== Anionic metabolites of mouse liver after saline infusion, negative-mode LC-MS ==

Livers came from unirradiated adult mice that had received saline infusions as controls in an iron-overload study. Cold solvent extracts were analysed by reversed-phase LC-MS in negative ion mode, which favours organic acids, sugar phosphates, nucleotides and fatty acids.

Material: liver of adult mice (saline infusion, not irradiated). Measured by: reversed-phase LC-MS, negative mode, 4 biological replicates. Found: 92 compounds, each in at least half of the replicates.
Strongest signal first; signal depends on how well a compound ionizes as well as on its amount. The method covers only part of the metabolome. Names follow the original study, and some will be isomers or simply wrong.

* Lactic acid
* Taurine
* Glucose
* Phosphate
* Xanthine
* Stearic acid
* Palmitic acid
* Ascorbic acid
* Succinic acid
* Glycerol 3-phosphate
* Linoleic acid
* FA 18:1
* Malic acid
* Quinolinic acid
* Arachidonic acid
* Docosahexaenoic acid
* Hypoxanthine
* Uric acid
* Pyrophosphate
* Allantoin
* EPA
* Glucose 6-phosphate or Glucose 1-phosphate
* Mannitol or Sorbitol
* Maltose
* Pelargonic acid
* Inosine
* FA 16:1
* Pyruvic acid
* Glutathione disulfide
* alpha-Linolenic acid
* Dehydroascorbic acid
* ADP-ribose
* Arabitol
* Ribose
* Ribose 1-phosphate
* dTMP
* Caproic acid
* Caprylic acid
* 2-Phosphoglyceric acid or 3-Phosphoglyceric acid
* UMP
* Docosapentaenoic acid
* Heptanoic acid
* Cytidine
* Dihomo-gamma-linolenic acid
* GMP
* Myristic acid
* ADP
* Fumaric acid
* UDP-N-acetylglucosamine
* 5,6-Dihydrothymine
* 4-Acetamidobutanoic acid
* 2-Hydroxyglutaric acid or Citramalic acid
* Phosphoethanolamine
* Citric acid
* N-Glycolylneuraminic acid
* Sedoheptulose 1-phosphate or Sedoheptulose 7-phosphate
* Capric acid
* UDP-glucose
* S-Glutathionylcysteine
* IMP
* Maltotriose
* 2-Oxoglutaric acid
* Glucosamine 1-phosphate
* Glyceraldehyde 3-phosphate or Dihydroxyacetone phosphate
* Lauric acid
* N-Acetylneuraminic acid
* 4'-Phosphopantothenic acid
* Adrenic acid
* Butyric acid
* trans-4-Hydroxyproline
* CMP-N-acetylneuraminic acid
* Thymidine
* 4-Pyridoxic acid
* Stearidonic acid
* ATP
* Phosphoenolpyruvic acid
* Cysteinesulfinic acid
* Fructose 1,6-bisphosphate or Inositol 1,4-bisphosphate
* Erythrose 4-phosphate
* 2-Oxoglutaramic acid
* 3-Phosphonooxypyruvic acid
* gamma-Glutamyltaurine
* S-Lactoylglutathione
* 6-Phosphogluconolactone
* Pyridoxal
* PRPP
* FA 14:1
* Adenylosuccinic acid
* S1P
* 5'-Phosphoribosyl-N-formylglycinamide
* Indolepyruvic acid
* NADPH

Purine breakdown products (xanthine, hypoxanthine, uric acid and allantoin) are prominent, consistent with the liver's role in purine catabolism.